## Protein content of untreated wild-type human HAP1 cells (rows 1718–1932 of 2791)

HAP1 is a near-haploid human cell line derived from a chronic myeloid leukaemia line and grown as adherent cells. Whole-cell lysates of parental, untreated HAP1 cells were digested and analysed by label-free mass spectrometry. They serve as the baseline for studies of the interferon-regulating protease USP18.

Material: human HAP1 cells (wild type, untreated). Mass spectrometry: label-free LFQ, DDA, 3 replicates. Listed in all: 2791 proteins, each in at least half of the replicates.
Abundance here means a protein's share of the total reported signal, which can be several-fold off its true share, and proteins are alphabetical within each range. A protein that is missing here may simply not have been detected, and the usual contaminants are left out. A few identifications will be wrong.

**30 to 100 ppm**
  ABCB7 (Iron-sulfur clusters transporter ABCB7, mitochondrial)
  AHCYL1 (S-adenosylhomocysteine hydrolase-like protein 1)
  ALDH3A2 (Aldehyde dehydrogenase family 3 member A2)
  ANAPC7 (Anaphase-promoting complex subunit 7)
  AP2S1 (AP-2 complex subunit sigma)
  AP3M1 (AP-3 complex subunit mu-1)
  ARF6 (ADP-ribosylation factor 6)
  ARHGAP1 (Rho GTPase-activating protein 1)
  ARHGEF1 (Rho guanine nucleotide exchange factor 1)
  ARIH1 (E3 ubiquitin-protein ligase ARIH1)
  ATAD3A (ATPase family AAA domain-containing protein 3A)
  ATAD3B (ATPase family AAA domain-containing protein 3B)
  ATP6V1C1 (V-type proton ATPase subunit C 1)
  ATP6V1E1 (V-type proton ATPase subunit E 1)
  ATPAF1 (ATP synthase mitochondrial F1 complex assembly factor 1)
  BAX (Apoptosis regulator BAX)
  BCAT2 (Branched-chain-amino-acid aminotransferase, mitochondrial)
  BDH2 (Dehydrogenase/reductase SDR family member 6)
  BRK1 (Protein BRICK1)
  CAPNS1 (Calpain small subunit 1)
  CCDC47 (PAT complex subunit CCDC47)
  CCDC6 (Coiled-coil domain-containing protein 6)
  CCDC86 (Coiled-coil domain-containing protein 86)
  CDC73 (Parafibromin)
  CFAP20 (Cilia- and flagella-associated protein 20)
  CHMP1A (Charged multivesicular body protein 1a)
  CLINT1 (Clathrin interactor 1)
  CLPP (ATP-dependent Clp protease proteolytic subunit, mitochondrial)
  CMSS1 (Protein CMSS1)
  CMTR1 (Cap-specific mRNA (nucleoside-2'-O-)-methyltransferase 1)
  COMMD4 (COMM domain-containing protein 4)
  COPS7B (COP9 signalosome complex subunit 7b)
  CPOX (Oxygen-dependent coproporphyrinogen-III oxidase, mitochondrial)
  CRKL (Crk-like protein)
  CSNK1A1/CSNK1A1L (Casein kinase I isoform alpha)
  CSRP2 (Cysteine and glycine-rich protein 2)
  CWF19L1 (CWF19-like protein 1)
  DARS2 (Aspartate--tRNA ligase, mitochondrial)
  DCTD (Deoxycytidylate deaminase)
  DDAH1 (N(G),N(G)-dimethylarginine dimethylaminohydrolase 1)
  DERA (Deoxyribose-phosphate aldolase)
  DIP2B (Disco-interacting protein 2 homolog B)
  DNPEP (Aspartyl aminopeptidase)
  DPH5 (Diphthine methyl ester synthase)
  DSG2 (Desmoglein-2)
  DYNC1LI2 (Cytoplasmic dynein 1 light intermediate chain 2)
  EBNA1BP2 (Probable rRNA-processing protein EBP2)
  ECI2 (Enoyl-CoA delta isomerase 2)
  ELP1 (Elongator complex protein 1)
  EMC2 (ER membrane protein complex subunit 2)
  EMG1 (Ribosomal RNA small subunit methyltransferase NEP1)
  ERAP1 (Endoplasmic reticulum aminopeptidase 1)
  ERCC6L (DNA excision repair protein ERCC-6-like)
  ERLIN2 (Erlin-2)
  ERMN (Ermin)
  EXOSC4 (Exosome complex component RRP41)
  EXOSC9 (Exosome complex component RRP45)
  FAM120A (Constitutive coactivator of PPAR-gamma-like protein 1)
  FASTKD2 (FAST kinase domain-containing protein 2, mitochondrial)
  FERMT1 (Fermitin family homolog 1)
  FIP1L1 (Pre-mRNA 3'-end-processing factor FIP1)
  FKBP5 (Peptidyl-prolyl cis-trans isomerase FKBP5)
  FRG1 (Protein FRG1)
  FXR2 (RNA-binding protein FXR2)
  GABARAPL2 (Gamma-aminobutyric acid receptor-associated protein-like 2)
  GALK1 (Galactokinase)
  GAPVD1 (GTPase-activating protein and VPS9 domain-containing protein 1)
  GATAD2A (Transcriptional repressor p66-alpha)
  GLA (Alpha-galactosidase A)
  GNG12 (Guanine nucleotide-binding protein G(I)/G(S)/G(O) subunit gamma-12)
  GNG5 (Guanine nucleotide-binding protein G(I)/G(S)/G(O) subunit gamma-5)
  GNS (N-acetylglucosamine-6-sulfatase)
  GPHN (Gephyrin)
  HBS1L (HBS1-like protein)
  HEXB (Beta-hexosaminidase subunit beta)
  HMBS (Porphobilinogen deaminase)
  HMGN3 (High mobility group nucleosome-binding domain-containing protein 3)
  HMGN4 (High mobility group nucleosome-binding domain-containing protein 4)
  HMMR (Hyaluronan mediated motility receptor)
  HNRNPLL (Heterogeneous nuclear ribonucleoprotein L-like)
  HSD17B11 (Estradiol 17-beta-dehydrogenase 11)
  IFIT5 (Interferon-induced protein with tetratricopeptide repeats 5)
  ILK (Scaffold protein ILK)
  ILKAP (Integrin-linked kinase-associated serine/threonine phosphatase 2C)
  IREB2 (Iron-responsive element-binding protein 2)
  IWS1 (Protein IWS1 homolog)
  KIF22 (Kinesin-like protein KIF22)
  KTI12 (Protein KTI12 homolog)
  LARP4 (La-related protein 4)
  LIG3 (DNA ligase 3)
  LRRFIP1 (Leucine-rich repeat flightless-interacting protein 1)
  LSM14A (Protein LSM14 homolog A)
  MAK16 (Protein MAK16 homolog)
  MAP1S (Microtubule-associated protein 1S)
  MESD (LRP chaperone MESD)
  MGST1 (Microsomal glutathione S-transferase 1)
  MLEC (Malectin)
  MRPL13 (Large ribosomal subunit protein uL13m)
  MRPL37 (Large ribosomal subunit protein mL37)
  MRPS34 (Small ribosomal subunit protein mS34)
  MRPS9 (Small ribosomal subunit protein uS9m)
  MT-ATP8 (ATP synthase F(0) complex subunit 8)
  MVD (Diphosphomevalonate decarboxylase)
  MYEF2 (Myelin expression factor 2)
  MYLK (Myosin light chain kinase, smooth muscle)
  MYO1B (Unconventional myosin-Ib)
  NAPRT (Nicotinate phosphoribosyltransferase)
  NAXE (NAD(P)H-hydrate epimerase)
  NCBP2 (Nuclear cap-binding protein subunit 2)
  NCLN (BOS complex subunit NCLN)
  NDUFB9 (NADH dehydrogenase [ubiquinone] 1 beta subcomplex subunit 9)
  NDUFV2 (NADH dehydrogenase [ubiquinone] flavoprotein 2, mitochondrial)
  NECAP2 (Adaptin ear-binding coat-associated protein 2)
  NFYC (Nuclear transcription factor Y subunit gamma)
  NIBAN2 (Protein Niban 2)
  NMD3 (60S ribosomal export protein NMD3)
  NOC4L (Nucleolar complex protein 4 homolog)
  NOL10 (Nucleolar protein 10)
  NPLOC4 (Nuclear protein localization protein 4 homolog)
  NRBP1 (Nuclear receptor-binding protein)
  NTPCR (Cancer-related nucleoside-triphosphatase)
  NUBP1 (Cytosolic Fe-S cluster assembly factor NUBP1)
  NUBP2 (Cytosolic Fe-S cluster assembly factor NUBP2)
  NUDCD2 (NudC domain-containing protein 2)
  NUP43 (Nucleoporin Nup43)
  OGFOD1 (Prolyl 3-hydroxylase OGFOD1)
  OGFR (Opioid growth factor receptor)
  OSBPL9 (Oxysterol-binding protein-related protein 9)
  P4HA1 (Prolyl 4-hydroxylase subunit alpha-1)
  PAF1 (RNA polymerase II-associated factor 1 homolog)
  PCID2 (PCI domain-containing protein 2)
  PDXDC1 (Pyridoxal-dependent decarboxylase domain-containing protein 1)
  PEX5 (Peroxisomal targeting signal 1 receptor)
  PHPT1 (14 kDa phosphohistidine phosphatase)
  PITRM1 (Presequence protease, mitochondrial)
  PLA2G4A (Cytosolic phospholipase A2)
  PLEKHA5 (Pleckstrin homology domain-containing family A member 5)
  POLR1A (DNA-directed RNA polymerase I subunit RPA1)
  POLR2H (DNA-directed RNA polymerases I, II, and III subunit RPABC3)
  POLR2L (DNA-directed RNA polymerases I, II, and III subunit RPABC5)
  PPAN (Suppressor of SWI4 1 homolog)
  PPIL4 (Peptidyl-prolyl cis-trans isomerase-like 4)
  PPP1R12A (Protein phosphatase 1 regulatory subunit 12A)
  PPP1R8 (Nuclear inhibitor of protein phosphatase 1)
  PPP2R5C (Serine/threonine-protein phosphatase 2A 56 kDa regulatory subunit gamma isoform)
  PRC1 (Protein regulator of cytokinesis 1)
  PREPL (Prolyl endopeptidase-like)
  PRIM1 (DNA primase small subunit)
  PRKCI (Protein kinase C iota type)
  PRPF38B (Pre-mRNA-splicing factor 38B)
  PSMG2 (Proteasome assembly chaperone 2)
  PTK7 (Inactive tyrosine-protein kinase 7)
  PTPN11 (Tyrosine-protein phosphatase non-receptor type 11)
  PUS7 (Pseudouridylate synthase 7 homolog)
  PWP1 (Periodic tryptophan protein 1 homolog)
  RAB35 (Ras-related protein Rab-35)
  RAB3GAP1 (Rab3 GTPase-activating protein catalytic subunit)
  RAB3GAP2 (Rab3 GTPase-activating protein non-catalytic subunit)
  RFC2 (Replication factor C subunit 2)
  RHEB (GTP-binding protein Rheb)
  RHOT2 (Mitochondrial Rho GTPase 2)
  RIC8A (Chaperone Ric-8A)
  RMDN1 (Regulator of microtubule dynamics protein 1)
  RNF114 (E3 ubiquitin-protein ligase RNF114)
  RNMT (mRNA cap guanine-N(7) methyltransferase)
  RPE (Ribulose-phosphate 3-epimerase)
  RRP1 (Ribosomal RNA processing protein 1 homolog A)
  RSF1 (Remodeling and spacing factor 1)
  RSU1 (Ras suppressor protein 1)
  RTF1 (RNA polymerase-associated protein RTF1 homolog)
  S100A10 (Protein S100-A10)
  SAR1B (Small COPII coat GTPase SAR1B)
  SCAMP3 (Secretory carrier-associated membrane protein 3)
  SCRIB (Protein scribble homolog)
  SEC11A (Signal peptidase complex catalytic subunit SEC11A)
  SEC24B (Protein transport protein Sec24B)
  SEC61B (Protein transport protein Sec61 subunit beta)
  SETDB1 (Histone-lysine N-methyltransferase SETDB1)
  SH3GL1 (Endophilin-A2)
  SHMT1 (Serine hydroxymethyltransferase, cytosolic)
  SLC25A4 (ADP/ATP translocase 1)
  SLC4A1AP (Kanadaptin)
  SLTM (SAFB-like transcription modulator)
  SNX5 (Sorting nexin-5)
  SPC24 (Kinetochore protein Spc24)
  STRBP (Spermatid perinuclear RNA-binding protein)
  STRN3 (Striatin-3)
  STT3B (Dolichyl-diphosphooligosaccharide--protein glycosyltransferase subunit STT3B)
  TASOR2 (Protein TASOR 2)
  TBC1D15 (TBC1 domain family member 15)
  TBCC (Tubulin-specific chaperone C)
  TK1 (Thymidine kinase, cytosolic)
  TLE3 (Transducin-like enhancer protein 3)
  TRMT1L (tRNA (guanine(27)-N(2))-dimethyltransferase)
  TRMT6 (tRNA (adenine(58)-N(1))-methyltransferase non-catalytic subunit TRM6)
  TSR2 (Pre-rRNA-processing protein TSR2 homolog)
  TTC1 (Tetratricopeptide repeat protein 1)
  UBFD1 (Ubiquitin domain-containing protein UBFD1)
  UBL5 (Ubiquitin-like protein 5)
  UBLCP1 (Ubiquitin-like domain-containing CTD phosphatase 1)
  UBR5 (E3 ubiquitin-protein ligase UBR5)
  UQCRQ (Cytochrome b-c1 complex subunit 8)
  USP15 (Ubiquitin carboxyl-terminal hydrolase 15)
  UTP15 (U3 small nucleolar RNA-associated protein 15 homolog)
  UTP18 (U3 small nucleolar RNA-associated protein 18 homolog)
  VPS13C (Intermembrane lipid transfer protein VPS13C)
  WDR44 (WD repeat-containing protein 44)
  XAB2 (Pre-mRNA-splicing factor SYF1)
  YTHDC1 (YTH domain-containing protein 1)
  YTHDC2 (3'-5' RNA helicase YTHDC2)
  YTHDF2 (YTH domain-containing family protein 2)
  ZCCHC8 (Zinc finger CCHC domain-containing protein 8)
  ZMPSTE24 (CAAX prenyl protease 1 homolog)
  ZMYM3 (Zinc finger MYM-type protein 3)
  ZNF638 (Zinc finger protein 638)